# PF3D7_1125100, ATP synthase F0 subunit b-like protein, putative, Plasmodium falciparum

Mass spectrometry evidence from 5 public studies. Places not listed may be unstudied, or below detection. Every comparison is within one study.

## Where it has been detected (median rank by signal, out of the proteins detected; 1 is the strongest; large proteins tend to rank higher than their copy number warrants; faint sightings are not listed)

  gametocytes	no. 250 of 4300 (1 study)
  stage V gametocytes	no. 660 of 2300 (1 study)
  cultured cells	no. 1100 of 3800 (2 studies, 690 to 1400)
  asexual blood stage (Plasmodium falciparum with Homo sapiens)	no. 2400 of 5900 (1 study)
  cultured cells (Plasmodium falciparum with Homo sapiens)	no. 1600 of 2500 (1 study)

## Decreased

  Plasmodium falciparum gametocytes in cultured human red blood cells | GD1 knockout vs wild type, day 5 | 1.9x (n=5)